Title: Zymomonas mobilis Methionine synthase (ZMO1746)

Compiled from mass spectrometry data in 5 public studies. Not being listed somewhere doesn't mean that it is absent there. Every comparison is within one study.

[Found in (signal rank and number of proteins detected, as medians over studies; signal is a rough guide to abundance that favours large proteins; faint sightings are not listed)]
• cultured cells  no. 660 of 1500 (5 studies, 660 to 910)

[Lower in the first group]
• cellobiose-adapted growth vs glucose growth [cell pellets of Zymomonas mobilis ZM4 expressing Caulobacter crescentus glycosyl hydrolase GH3]: 2.8× (n=3)
• aerobic vs anaerobic growth, rich medium, stationary phase [Zymomonas mobilis ZM4 cells grown in rich medium with glucose]: 2.7× (n=3)
• minimal vs rich medium, anaerobic, stationary phase [Zymomonas mobilis ZM4 cells grown in minimal medium with glucose vs Zymomonas mobilis ZM4 cells grown in rich medium with glucose]: 1.6× (n=3)
• ammonium-limited shift to N2 fixation (2 h) vs ammonium-replete control at 2 h [anaerobic minimal-medium cultures of Zymomonas mobilis ZM4 grown on glucose]: 1.6× (n=2)
• 6 h vs first sample during ammonium-limited shift to N2 fixation [anaerobic minimal-medium cultures of Zymomonas mobilis ZM4 grown on glucose]: 1.6× (n=3)
• 0.8 M ethanol vs untreated minimal medium [Zymomonas mobilis ZM4 cultures grown anaerobically]: 1.5× (n=3)
• 0.15 M isobutanol vs untreated minimal medium [Zymomonas mobilis ZM4 cultures grown anaerobically]: 1.6× (n=4)